# Zea mays Small ribosomal subunit protein uS17 (RPS11)

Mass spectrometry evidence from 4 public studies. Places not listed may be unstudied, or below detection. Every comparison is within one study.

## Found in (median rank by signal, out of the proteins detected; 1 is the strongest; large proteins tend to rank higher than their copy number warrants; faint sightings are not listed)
* root | no. 250 of 990 (3 studies, 110 to 420)
* leaf | no. 960 of 1500 (1 study)

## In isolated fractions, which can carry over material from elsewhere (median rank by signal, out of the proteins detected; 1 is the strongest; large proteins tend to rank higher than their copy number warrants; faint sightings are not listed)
* root, soluble fraction | no. 120 of 1100 (1 study)

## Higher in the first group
* PEG osmotic stress vs control in tolerant line — leaves of popcorn maize seedlings of the osmotic-tolerant inbred line 1824-2 — 3.5-fold (n=3)
* PEG osmotic stress vs control in sensitive line — leaves of popcorn maize seedlings of the osmotic-sensitive inbred line 1877-3 — 11-fold (n=3)